# F17F16.3 (F17F16.3 protein), Arabidopsis thaliana

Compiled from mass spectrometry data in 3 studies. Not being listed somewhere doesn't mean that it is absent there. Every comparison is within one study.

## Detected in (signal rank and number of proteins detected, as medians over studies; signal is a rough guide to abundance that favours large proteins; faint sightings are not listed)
• seed — no. 570 of 4600 (2 studies, 550 to 590)

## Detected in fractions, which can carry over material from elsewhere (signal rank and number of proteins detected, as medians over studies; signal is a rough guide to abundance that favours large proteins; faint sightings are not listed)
• seed, polysomes — no. 780 of 5300 (1 study)
• seed, monosomes — no. 1000 of 6300 (1 study)

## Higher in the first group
• seeds of Arabidopsis thaliana accession Cvi-0 vs seeds of Arabidopsis thaliana accession Col-0; Cvi-0 vs Col-0, imbibed seeds, monosomal fraction: 8.5× (n=3)
• seeds of Arabidopsis thaliana accession Cvi-0 vs seeds of Arabidopsis thaliana accession Col-0; Cvi-0 vs Col-0, imbibed seeds, polysomal fraction: 8.4× (n=3)

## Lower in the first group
• seeds of Arabidopsis thaliana Col-0; 48 h vs 26 h after imbibition: 2.5× (n=3)
• seeds of Arabidopsis thaliana accession Col-0; imbibed (48 h) vs after-ripened seeds, monosomal fraction: 3.5× (n=3)
• seeds of Arabidopsis thaliana accession Col-0; imbibed (48 h) vs freshly harvested seeds, polysomal fraction: 12× (n=3)